cheA, Histidine kinase in Pseudomonas aeruginosa [A0A0H2Z8U8]

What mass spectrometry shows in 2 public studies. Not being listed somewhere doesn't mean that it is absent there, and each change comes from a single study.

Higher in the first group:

* Pseudomonas aeruginosa PA14 cultures; SsoPox W263I lactonase vs inactive SsoPox 5A8: 1.6× (n=4)
* Pseudomonas aeruginosa PA14 cultures; GcL lactonase vs inactive SsoPox 5A8: 1.7× (n=4)

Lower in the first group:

* Pseudomonas aeruginosa UCBPP-PA14 cells in MOPS minimal medium; nutrient-replete growth vs 48 h nitrogen starvation: 1.8× (n=4)